**Protein content of wild-type mouse hippocampus [1-259 of 7252]**

Hippocampus was dissected from adult male wild-type C57BL/6J mice and analysed as whole tissue by label-free data-independent mass spectrometry. The samples were controls in a study of mice lacking IFNAR1, a subunit of the type I interferon receptor, as a model of Parkinson's disease with dementia.

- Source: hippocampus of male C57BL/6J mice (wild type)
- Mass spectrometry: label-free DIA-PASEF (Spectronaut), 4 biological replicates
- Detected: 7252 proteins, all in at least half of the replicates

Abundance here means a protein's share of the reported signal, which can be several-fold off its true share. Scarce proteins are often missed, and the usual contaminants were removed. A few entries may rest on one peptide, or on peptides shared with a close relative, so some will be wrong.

| Rank | Gene | Name | Abundance (ppm) | Found in |
| --- | --- | --- | --- | --- |
| 1 | Slc25a4 | ADP/ATP translocase 1 | 10000 | 4/4 |
| 2 | Actb | Actin, cytoplasmic 1 | 9700 | 4/4 |
| 3 | Camk2a | Calcium/calmodulin-dependent protein kinase type II subunit alpha | 8700 | 4/4 |
| 4 | Atp5f1b | ATP synthase F(1) complex catalytic subunit beta, mitochondrial | 7700 | 4/4 |
| 5 | Atp1a2 | Sodium/potassium-transporting ATPase subunit alpha-2 | 7300 | 4/4 |
| 6 | Tuba1b | Tubulin alpha-1B chain | 7000 | 4/4 |
| 7 | Mdh2 | Malate dehydrogenase, mitochondrial | 7000 | 4/4 |
| 8 | Tubb4b | Tubulin beta-4B chain | 6400 | 4/4 |
| 9 | Cnp | 2',3'-cyclic-nucleotide 3'-phosphodiesterase | 6300 | 4/4 |
| 10 | Atp5f1a | ATP synthase F(1) complex subunit alpha, mitochondrial | 6200 | 4/4 |
| 11 | Nsf | Vesicle-fusing ATPase | 6000 | 4/4 |
| 12 | Atp1b1 | Sodium/potassium-transporting ATPase subunit beta-1 | 6000 | 4/4 |
| 13 | Ckb | Creatine kinase B-type | 5900 | 4/4 |
| 14 | Atp1a3 | Sodium/potassium-transporting ATPase subunit alpha-3 | 5900 | 4/4 |
| 15 | Aldoa | Fructose-bisphosphate aldolase A | 5800 | 4/4 |
| 16 | Mbp | Myelin basic protein | 5600 | 4/4 |
| 17 | Pgam1 | Phosphoglycerate mutase 1 | 5600 | 4/4 |
| 18 | Hspa8 | Heat shock cognate 71 kDa protein | 5100 | 4/4 |
| 19 | Dpysl2 | Dihydropyrimidinase-related protein 2 | 4600 | 4/4 |
| 20 | Thy1 | Thy-1 membrane glycoprotein | 4600 | 4/4 |
| 21 | Gpm6a | Neuronal membrane glycoprotein M6-a | 4500 | 4/4 |
| 22 | Cs | Citrate synthase, mitochondrial | 4500 | 4/4 |
| 23 | Plp1 | Myelin proteolipid protein | 4400 | 4/4 |
| 24 | Calm1/Calm2/Calm3 | Calmodulin-1 | 4300 | 4/4 |
| 25 | Syn1 | Synapsin-1 | 4000 | 4/4 |
| 26 | Crmp1 | Isoform of P97427, Crmp1 protein | 4000 | 4/4 |
| 27 | Hk1 | Hexokinase-1 | 4000 | 4/4 |
| 28 | Dnm1 | Isoform of P39053, Dynamin-1 | 3900 | 4/4 |
| 29 | Tpi1 | Triosephosphate isomerase | 3900 | 4/4 |
| 30 | Tuba3a | Tubulin alpha-3 chain | 3800 | 4/4 |
| 31 | Ywhae | 14-3-3 protein epsilon | 3800 | 4/4 |
| 32 | Cltc | Clathrin heavy chain 1 | 3700 | 4/4 |
| 33 | Eno1 | Alpha-enolase | 3600 | 4/4 |
| 34 | Pkm | Pyruvate kinase PKM | 3600 | 4/4 |
| 35 | Syn2 | Synapsin-2 | 3500 | 4/4 |
| 36 | Tubb2a | Tubulin beta-2A chain | 3500 | 4/4 |
| 37 | Camk2b | Isoform of P28652, Calcium/calmodulin-dependent protein kinase II, beta, isoform CRA_b | 3500 | 4/4 |
| 38 | Syt1 | Synaptotagmin-1 | 3500 | 4/4 |
| 39 | Slc1a2 | Excitatory amino acid transporter 2 | 3400 | 4/4 |
| 40 | H2bc7/H2bc12 | Histone H2B type 1-F/J/L | 3400 | 4/4 |
| 41 | Got2 | Aspartate aminotransferase, mitochondrial | 3400 | 4/4 |
| 42 | Got1 | Aspartate aminotransferase, cytoplasmic | 3400 | 4/4 |
| 43 | Ncdn | Neurochondrin | 3400 | 4/4 |
| 44 | Eef1a1 | Elongation factor 1-alpha 1 | 3300 | 4/4 |
| 45 | Sptan1 | Isoform of P16546, Spectrin alpha chain, non-erythrocytic 1 | 3200 | 4/4 |
| 46 | Hpca | Neuron-specific calcium-binding protein hippocalcin | 3000 | 4/4 |
| 47 | Vdac1 | Non-selective voltage-gated ion channel VDAC1 | 3000 | 4/4 |
| 48 | Aco2 | Aconitate hydratase, mitochondrial | 3000 | 4/4 |
| 49 | Atp5f1c | ATP synthase F(1) complex subunit gamma, mitochondrial | 2900 | 4/4 |
| 50 | Pgk1 | Phosphoglycerate kinase 1 | 2900 | 4/4 |
| 51 | Mapt | Microtubule-associated protein tau | 2900 | 4/4 |
| 52 | Ywhag | 14-3-3 protein gamma | 2900 | 4/4 |
| 53 | Slc25a5 | ADP/ATP translocase 2 | 2800 | 4/4 |
| 54 | Arhgap22 | Rho GTPase-activating protein 22 | 2800 | 4/4 |
| 55 | Atp1a1 | Sodium/potassium-transporting ATPase subunit alpha-1 | 2800 | 4/4 |
| 56 | Basp1 | Brain acid soluble protein 1 | 2800 | 4/4 |
| 57 | Gnb1 | Guanine nucleotide-binding protein G(I)/G(S)/G(T) subunit beta-1 | 2800 | 4/4 |
| 58 | Atp5pd | ATP synthase peripheral stalk subunit d, mitochondrial | 2800 | 4/4 |
| 59 | Ldha | L-lactate dehydrogenase A chain | 2800 | 4/4 |
| 60 | Mif | Macrophage migration inhibitory factor | 2700 | 4/4 |
| 61 | Stxbp1 | Syntaxin-binding protein 1 | 2600 | 4/4 |
| 62 | Atp6v1b1 | V-type proton ATPase subunit B, kidney isoform | 2600 | 4/4 |
| 63 | Capza2 | F-actin-capping protein subunit alpha-2 | 2600 | 4/4 |
| 64 | Atp6v1a | V-type proton ATPase catalytic subunit A | 2600 | 4/4 |
| 65 | Glul | Glutamine synthetase | 2500 | 4/4 |
| 66 | Sncb | Beta-synuclein | 2400 | 4/4 |
| 67 | Ywhaz | 14-3-3 protein zeta/delta | 2400 | 4/4 |
| 68 | Gnao1 | Guanine nucleotide-binding protein G(o) subunit alpha | 2400 | 4/4 |
| 69 | Atp6v1b2 | V-type proton ATPase subunit B, brain isoform | 2300 | 4/4 |
| 70 | Uqcrfs1 | Cytochrome b-c1 complex subunit Rieske, mitochondrial | 2300 | 4/4 |
| 71 | Cycs | Cytochrome c, somatic | 2300 | 4/4 |
| 72 | Hsp90aa1 | Heat shock protein HSP 90-alpha | 2200 | 4/4 |
| 73 | Fkbp1a | Peptidyl-prolyl cis-trans isomerase FKBP1A | 2100 | 4/4 |
| 74 | Idh3a | Isocitrate dehydrogenase [NAD] subunit alpha, mitochondrial | 2100 | 4/4 |
| 75 | Mog | Myelin-oligodendrocyte glycoprotein | 2100 | 4/4 |
| 76 | Tubb3 | Tubulin beta-3 chain | 2100 | 4/4 |
| 77 | Ckm | Creatine kinase M-type | 2100 | 4/4 |
| 78 | Hsp90ab1 | Heat shock protein HSP 90-beta | 2000 | 4/4 |
| 79 | Ndufa4 | Cytochrome c oxidase subunit NDUFA4 | 2000 | 4/4 |
| 80 | Glud1 | Glutamate dehydrogenase 1, mitochondrial | 2000 | 4/4 |
| 81 | Mdh1 | Malate dehydrogenase, cytoplasmic | 2000 | 4/4 |
| 82 | Ppp3r1 | Calcineurin subunit B type 1 | 2000 | 4/4 |
| 83 | Gpi | Glucose-6-phosphate isomerase | 2000 | 4/4 |
| 84 | Pdha1 | Pyruvate dehydrogenase E1 component subunit alpha, somatic form, mitochondrial | 1900 | 4/4 |
| 85 | Ina | Alpha-internexin | 1900 | 4/4 |
| 86 | Cox4i1 | Cytochrome c oxidase subunit 4 isoform 1, mitochondrial | 1900 | 4/4 |
| 87 | Ckmt1 | Creatine kinase U-type, mitochondrial | 1900 | 4/4 |
| 88 | Atp6v0d1 | V-type proton ATPase subunit d 1 | 1900 | 4/4 |
| 89 | Cplx2 | Complexin-2 | 1900 | 4/4 |
| 90 | Gnb2 | Guanine nucleotide-binding protein G(I)/G(S)/G(T) subunit beta-2 | 1900 | 4/4 |
| 91 | Ndrg2 | Protein NDRG2 | 1900 | 4/4 |
| 92 | Pdhb | Pyruvate dehydrogenase E1 component subunit beta, mitochondrial | 1800 | 4/4 |
| 93 | Dld | Dihydrolipoyl dehydrogenase, mitochondrial | 1800 | 4/4 |
| 94 | Sod1 | Superoxide dismutase [Cu-Zn] | 1800 | 4/4 |
| 95 | Uchl1 | Ubiquitin carboxyl-terminal hydrolase isozyme L1 | 1800 | 4/4 |
| 96 | Dbi | Acyl-CoA-binding protein | 1800 | 4/4 |
| 97 | Gdi1 | Rab GDP dissociation inhibitor alpha | 1800 | 4/4 |
| 98 | Sh3gl2 | Endophilin-A1 | 1800 | 4/4 |
| 99 | Ncam1 | Neural cell adhesion molecule 1 | 1800 | 4/4 |
| 100 | Arf3/Arf1 | ADP-ribosylation factor 3 | 1800 | 4/4 |
| 101 | Aldoart1 | Fructose-bisphosphate aldolase | 1800 | 4/4 |
| 102 | Cox6b1 | Cytochrome c oxidase subunit 6B1 | 1700 | 4/4 |
| 103 | Ppp3cb | Serine/threonine-protein phosphatase 2B catalytic subunit beta isoform | 1700 | 4/4 |
| 104 | Gapdh | Glyceraldehyde-3-phosphate dehydrogenase | 1700 | 4/4 |
| 105 | Snca | Alpha-synuclein | 1700 | 4/4 |
| 106 | Suclg1 | Succinate--CoA ligase [ADP/GDP-forming] subunit alpha, mitochondrial | 1700 | 4/4 |
| 107 | Amph | Amphiphysin | 1700 | 4/4 |
| 108 | Ywhab | 14-3-3 protein beta/alpha | 1700 | 4/4 |
| 109 | Idh3b | Isocitrate dehydrogenase | 1700 | 4/4 |
| 110 | Ppp3ca | Protein phosphatase 3 catalytic subunit alpha | 1600 | 4/4 |
| 111 | Nrgn | Neurogranin | 1600 | 4/4 |
| 112 | Alb | Albumin | 1600 | 4/4 |
| 113 | Nme1 | Nucleoside diphosphate kinase A | 1600 | 4/4 |
| 114 | Hnrnpa2b1 | Heterogeneous nuclear ribonucleoproteins A2/B1 | 1600 | 4/4 |
| 115 | Gm11214 | Predicted gene 11214 | 1600 | 4/4 |
| 116 | Slc1a6 | Excitatory amino acid transporter 4 | 1500 | 4/4 |
| 117 | Atp5mf | ATP synthase F(0) complex subunit f, mitochondrial | 1500 | 4/4 |
| 118 | Sv2a | Synaptic vesicle glycoprotein 2A | 1500 | 4/4 |
| 119 | Uqcrc2 | Cytochrome b-c1 complex subunit 2, mitochondrial | 1500 | 4/4 |
| 120 | Syp | Synaptophysin | 1500 | 4/4 |
| 121 | Slc25a12 | Electrogenic aspartate/glutamate antiporter SLC25A12, mitochondrial | 1500 | 4/4 |
| 122 | Slc25a3 | Solute carrier family 25 member 3 | 1500 | 4/4 |
| 123 | Rtn3 | Reticulon-3 | 1500 | 4/4 |
| 124 | Cntn1 | Contactin-1 | 1500 | 4/4 |
| 125 | Rab2b | Ras-related protein Rab-2B | 1500 | 4/4 |
| 126 | Glo1 | Lactoylglutathione lyase | 1500 | 4/4 |
| 127 | Actbl2 | Beta-actin-like protein 2 | 1400 | 4/4 |
| 128 | Tubb5 | Tubulin beta-5 chain | 1400 | 4/4 |
| 129 | Nefm | Neurofilament medium polypeptide | 1400 | 4/4 |
| 130 | Uqcrc1 | Cytochrome b-c1 complex subunit 1, mitochondrial | 1400 | 4/4 |
| 131 | Arpc2 | Actin-related protein 2/3 complex subunit 2 | 1400 | 4/4 |
| 132 | Hspd1 | 60 kDa heat shock protein, mitochondrial | 1400 | 4/4 |
| 133 | Rps27a | Ubiquitin-ribosomal protein eS31 fusion protein | 1400 | 4/4 |
| 134 | Vdac2 | Non-selective voltage-gated ion channel VDAC2 | 1400 | 4/4 |
| 135 | Map1a | Microtubule-associated protein 1A | 1400 | 4/4 |
| 136 | Atp6v0a1 | V-type proton ATPase 116 kDa subunit a 1 | 1400 | 4/4 |
| 137 | Sptbn1 | Spectrin beta chain, non-erythrocytic 1 | 1300 | 4/4 |
| 138 | Tubb4a | Tubulin beta-4A chain | 1300 | 4/4 |
| 139 | Pfkm | ATP-dependent 6-phosphofructokinase, muscle type | 1300 | 4/4 |
| 140 | Ap2b1 | AP-2 complex subunit beta | 1300 | 4/4 |
| 141 | Syngr1 | Synaptogyrin-1 | 1300 | 4/4 |
| 142 | Aldoc | Fructose-bisphosphate aldolase C | 1300 | 4/4 |
| 143 | Cpne6 | Copine-6 | 1300 | 4/4 |
| 144 | Tuba4a | Tubulin alpha-4A chain | 1300 | 4/4 |
| 145 | Cdc42 | Cell division control protein 42 homolog | 1300 | 4/4 |
| 146 | Vsnl1 | Visinin-like protein 1 | 1300 | 4/4 |
| 147 | Abat | 4-aminobutyrate aminotransferase, mitochondrial | 1300 | 4/4 |
| 148 | Prdx3 | Thioredoxin-dependent peroxide reductase, mitochondrial | 1300 | 4/4 |
| 149 | Ube2n | Ubiquitin-conjugating enzyme E2 N | 1300 | 4/4 |
| 150 | Vcp | Transitional endoplasmic reticulum ATPase | 1300 | 4/4 |
| 151 | Crym | Ketimine reductase mu-crystallin | 1200 | 4/4 |
| 152 | Cd81 | CD81 antigen | 1200 | 4/4 |
| 153 | Slc25a22 | Mitochondrial glutamate carrier 1 | 1200 | 4/4 |
| 154 | Ywhah | 14-3-3 protein eta | 1200 | 4/4 |
| 155 | Septin5 | Septin-5 | 1200 | 4/4 |
| 156 | Vapa | Vesicle-associated membrane protein-associated protein A | 1200 | 4/4 |
| 157 | Ank2 | Ankyrin-2 | 1200 | 4/4 |
| 158 | Vdac3 | Non-selective voltage-gated ion channel VDAC3 | 1200 | 4/4 |
| 159 | Prdx6 | Isoform of O08709, Peroxiredoxin-6 | 1200 | 4/4 |
| 160 | Eef1a2 | Elongation factor 1-alpha 2 | 1200 | 4/4 |
| 161 | Prkcg | Protein kinase C gamma type | 1200 | 4/4 |
| 162 | Map2 | Microtubule-associated protein 2 | 1200 | 4/4 |
| 163 | Gfap | Glial fibrillary acidic protein | 1200 | 4/4 |
| 164 | Eno2 | Gamma-enolase | 1200 | 4/4 |
| 165 | Gnai2 | Guanine nucleotide-binding protein G(i) subunit alpha-2 | 1200 | 4/4 |
| 166 | Hspa9 | Stress-70 protein, mitochondrial | 1100 | 4/4 |
| 167 | Ldhb | L-lactate dehydrogenase B chain | 1100 | 4/4 |
| 168 | Ddah1 | N(G),N(G)-dimethylarginine dimethylaminohydrolase 1 | 1100 | 4/4 |
| 169 | Cox5b | Cytochrome c oxidase subunit 5B, mitochondrial | 1100 | 4/4 |
| 170 | Wdr1 | WD repeat-containing protein 1 | 1100 | 4/4 |
| 171 | Ndufs1 | NADH-ubiquinone oxidoreductase 75 kDa subunit, mitochondrial | 1100 | 4/4 |
| 172 | Dynll1 | Dynein light chain 1, cytoplasmic | 1100 | 4/4 |
| 173 | Septin7 | Septin-7 | 1100 | 4/4 |
| 174 | Actr3 | Actin-related protein 3 | 1100 | 4/4 |
| 175 | Pygb | Glycogen phosphorylase, brain form | 1100 | 4/4 |
| 176 | Tppp | Tubulin polymerization-promoting protein | 1100 | 4/4 |
| 177 | Atp6v1e1 | V-type proton ATPase subunit E 1 | 1100 | 4/4 |
| 178 | Cfl1 | Cofilin-1 | 1100 | 4/4 |
| 179 | Tpm3 | Isoform of P21107, Tropomyosin alpha-3 chain | 1100 | 4/4 |
| 180 | Uba1 | Ubiquitin-like modifier-activating enzyme 1 | 1100 | 4/4 |
| 181 | Sod2 | Superoxide dismutase [Mn], mitochondrial | 1100 | 4/4 |
| 182 | Ywhaq | 14-3-3 protein theta | 1100 | 4/4 |
| 183 | Cldn11 | Claudin-11 | 1100 | 4/4 |
| 184 | Pebp1 | Phosphatidylethanolamine-binding protein 1 | 1000 | 4/4 |
| 185 | Cisd1 | CDGSH iron-sulfur domain-containing protein 1 | 1000 | 4/4 |
| 186 | Bin1 | Myc box-dependent-interacting protein 1 | 1000 | 4/4 |
| 187 | Pacsin1 | Protein kinase C and casein kinase substrate in neurons protein 1 | 1000 | 4/4 |
| 188 | Atp1b2 | Sodium/potassium-transporting ATPase subunit beta-2 | 1000 | 4/4 |
| 189 | Rac1 | Ras-related C3 botulinum toxin substrate 1 | 990 | 4/4 |
| 190 | Cox5a | Cytochrome c oxidase subunit 5A, mitochondrial | 990 | 4/4 |
| 191 | Hnrnpk | Heterogeneous nuclear ribonucleoprotein K | 980 | 4/4 |
| 192 | Snap25 | Synaptosomal-associated protein 25 | 980 | 4/4 |
| 193 | Pklr | Isoform of P53657, Pyruvate kinase | 980 | 4/4 |
| 194 | Sucla2 | Succinate--CoA ligase [ADP-forming] subunit beta, mitochondrial | 980 | 4/4 |
| 195 | Slc25a11 | Mitochondrial 2-oxoglutarate/malate carrier protein | 980 | 4/4 |
| 196 | Ndufs2 | NADH dehydrogenase [ubiquinone] iron-sulfur protein 2, mitochondrial | 970 | 4/4 |
| 197 | Acot7 | Cytosolic acyl coenzyme A thioester hydrolase | 970 | 4/4 |
| 198 | Lancl1 | Glutathione S-transferase LANCL1 | 960 | 4/4 |
| 199 | Pfn2 | Profilin-2 | 960 | 4/4 |
| 200 | Arhgdia | Rho GDP-dissociation inhibitor 1 | 960 | 4/4 |
| 201 | Prdx2 | Peroxiredoxin-2 | 950 | 4/4 |
| 202 | Myh11 | Isoform of O08638, Myosin-11 | 950 | 4/4 |
| 203 | Ppp2r1a | Serine/threonine-protein phosphatase 2A 65 kDa regulatory subunit A alpha isoform | 950 | 4/4 |
| 204 | Arpc1a | Actin-related protein 2/3 complex subunit 1A | 940 | 4/4 |
| 205 | Cend1 | Cell cycle exit and neuronal differentiation protein 1 | 940 | 4/4 |
| 206 | Ppia | Peptidyl-prolyl cis-trans isomerase A | 940 | 4/4 |
| 207 | Dlg2 | Disks large homolog 2 | 930 | 4/4 |
| 208 | Hnrnpf | Heterogeneous nuclear ribonucleoprotein F | 930 | 4/4 |
| 209 | Slc3a2 | Amino acid transporter heavy chain SLC3A2 | 930 | 4/4 |
| 210 | Ogdh | 2-oxoglutarate dehydrogenase complex component E1 | 920 | 4/4 |
| 211 | Ran | GTP-binding nuclear protein Ran | 920 | 4/4 |
| 212 | Ppp2cb | Serine/threonine-protein phosphatase 2A catalytic subunit beta isoform | 920 | 4/4 |
| 213 | Acta2 | Actin, aortic smooth muscle | 920 | 4/4 |
| 214 | Hpcal4 | Hippocalcin-like protein 4 | 920 | 4/4 |
| 215 | Hspe1 | 10 kDa heat shock protein, mitochondrial | 920 | 4/4 |
| 216 | Idh3g | Isocitrate dehydrogenase [NAD] subunit gamma 1, mitochondrial | 910 | 4/4 |
| 217 | Hspa5 | Endoplasmic reticulum chaperone BiP | 910 | 4/4 |
| 218 | Cox6a1 | Cytochrome c oxidase subunit 6A1, mitochondrial | 910 | 4/4 |
| 219 | Napb | Beta-soluble NSF attachment protein | 900 | 4/4 |
| 220 | Atp2b1 | Plasma membrane calcium-transporting ATPase 1 | 900 | 4/4 |
| 221 | Dlg4 | Isoform of Q62108, Disks large homolog 4 | 900 | 4/4 |
| 222 | Hk2 | Hexokinase-2 | 900 | 4/4 |
| 223 | Ap2s1 | AP-2 complex subunit sigma | 890 | 4/4 |
| 224 | Ppp1cb | Serine/threonine-protein phosphatase PP1-beta catalytic subunit | 880 | 4/4 |
| 225 | Rps18 | Small ribosomal subunit protein uS13 | 880 | 4/4 |
| 226 | Med16 | Mediator of RNA polymerase II transcription subunit 16 | 880 | 3/4 |
| 227 | Stx1b | Syntaxin-1B | 870 | 4/4 |
| 228 | Atp5mk | ATP synthase F(0) complex subunit k, mitochondrial | 870 | 4/4 |
| 229 | Cpne5 | Copine-5 | 860 | 4/4 |
| 230 | Atp5me | ATP synthase F(0) complex subunit e, mitochondrial | 860 | 4/4 |
| 231 | Syngr3 | Synaptogyrin-3 | 850 | 4/4 |
| 232 | Vamp3 | Vesicle-associated membrane protein 3 | 850 | 4/4 |
| 233 | Dync1h1 | Cytoplasmic dynein 1 heavy chain 1 | 840 | 4/4 |
| 234 | Pygm | Glycogen phosphorylase, muscle form | 830 | 4/4 |
| 235 | Rtn1 | Isoform of Q8K0T0, Reticulon | 830 | 4/4 |
| 236 | Ap2m1 | AP-2 complex subunit mu | 830 | 4/4 |
| 237 | Ndufa2 | NADH dehydrogenase [ubiquinone] 1 alpha subcomplex subunit 2 | 830 | 4/4 |
| 238 | Ap2a1 | AP-2 complex subunit alpha-1 | 830 | 4/4 |
| 239 | Hnrnpu | Heterogeneous nuclear ribonucleoprotein U | 830 | 4/4 |
| 240 | Dbn1 | Drebrin | 820 | 4/4 |
| 241 | Ndufs3 | NADH dehydrogenase [ubiquinone] iron-sulfur protein 3, mitochondrial | 820 | 4/4 |
| 242 | Ndufv2 | NADH dehydrogenase [ubiquinone] flavoprotein 2, mitochondrial | 820 | 4/4 |
| 243 | Nadk2 | NAD kinase 2, mitochondrial | 820 | 4/4 |
| 244 | Nefl | Neurofilament light polypeptide | 810 | 4/4 |
| 245 | Myh10 | Myosin-10 | 810 | 4/4 |
| 246 | Scamp5 | Secretory carrier-associated membrane protein 5 | 790 | 4/4 |
| 247 | mt-Co3 | Cytochrome c oxidase subunit 3 | 790 | 4/4 |
| 248 | Gstm1 | Glutathione S-transferase Mu 1 | 790 | 4/4 |
| 249 | Rab1a | Ras-related protein Rab-1A | 790 | 4/4 |
| 250 | Urgcp | Up-regulator of cell proliferation | 790 | 4/4 |
| 251 | Uqcrb | Cytochrome b-c1 complex subunit 7 | 780 | 4/4 |
| 252 | Gstm7 | Glutathione S-transferase Mu 7 | 780 | 4/4 |
| 253 | Tagln3 | Transgelin-3 | 780 | 4/4 |
| 254 | Sptbn2 | Spectrin beta chain | 770 | 4/4 |
| 255 | Phb1 | Prohibitin 1 | 770 | 4/4 |
| 256 | Gm20390 | Nucleoside diphosphate kinase | 770 | 4/4 |
| 257 | Ndufa13 | NADH dehydrogenase [ubiquinone] 1 alpha subcomplex subunit 13 | 760 | 4/4 |
| 258 | Napg | Gamma-soluble NSF attachment protein | 750 | 4/4 |
| 259 | Aldh2 | Aldehyde dehydrogenase, mitochondrial | 750 | 4/4 |

Mitochondrial ATP synthase and TCA-cycle enzymes, glycolytic enzymes, sodium/potassium pumps and synaptic proteins dominate the list. The neuronal calcium sensor hippocalcin and neurochondrin, both rich in hippocampal neurons, also rank highly. Globins come from blood left in the unperfused tissue.